mel-11 (cGMP-dependent protein kinase interacting domain-containing protein) in Caenorhabditis elegans [G5ECD7]

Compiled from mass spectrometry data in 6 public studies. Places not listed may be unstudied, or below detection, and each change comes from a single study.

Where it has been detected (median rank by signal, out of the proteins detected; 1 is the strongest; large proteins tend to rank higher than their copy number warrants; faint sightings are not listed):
  young adult — #1200 of 5400 (1 study)
  whole organism — #2600 of 4200 (2 studies, 2000 to 3200)
  whole animal — #3100 of 5000 (3 studies, 2800 to 3600)